# Arabidopsis thaliana At3g18860, Transducin family protein / WD-40 repeat family protein

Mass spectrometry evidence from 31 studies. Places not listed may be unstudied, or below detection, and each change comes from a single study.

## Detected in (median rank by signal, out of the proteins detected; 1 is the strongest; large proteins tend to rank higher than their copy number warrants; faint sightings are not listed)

• mature pollen — rank 710 of 3700 (1 study)
• root — rank 1300 of 6600 (3 studies, 1300 to 1400)
• leaf epidermis — rank 1000 of 3700 (1 study)
• seedling — rank 1300 of 4300 (11 studies, middle half 1200 to 1700)
• seed — rank 1900 of 7800 (1 study)
• leaf epidermis (Arabidopsis thaliana with Fusarium graminearum) — rank 1400 of 3600 (1 study)
• whole plant — rank 1700 of 4600 (5 studies, 1100 to 5700)
• shoot — rank 2000 of 5000 (2 studies, 1600 to 2300)
• leaf — rank 1600 of 3000 (4 studies, 1200 to 1800)
• dry seed — rank 1600 of 2800 (1 study)
• rosette — rank 1600 of 2500 (1 study)

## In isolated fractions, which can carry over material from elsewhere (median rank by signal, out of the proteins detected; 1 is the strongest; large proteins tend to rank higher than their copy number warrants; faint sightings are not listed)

• cell suspension culture, soluble fraction — rank 610 of 6000 (1 study)
• cotyledon, soluble fraction — rank 370 of 1800 (1 study)

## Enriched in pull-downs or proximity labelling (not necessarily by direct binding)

• K48-linked tetraubiquitin pull-down vs monoubiquitin [pull-downs from leaves of four-week-old Arabidopsis thaliana plants 24 h after inoculation with Pseudomonas syringae pv. maculicola ES4326]: 18-fold (n=3)
• M1-linked tetraubiquitin pull-down vs monoubiquitin [pull-downs from leaves of four-week-old Arabidopsis thaliana plants 24 h after inoculation with Pseudomonas syringae pv. maculicola ES4326]: 19-fold (n=3)
• VRN1-FLAG line #37 IP vs IP in wild type without the transgene [anti-FLAG immunoprecipitates from crosslinked nuclei of Arabidopsis thaliana seedlings]: 3.1-fold (n=2)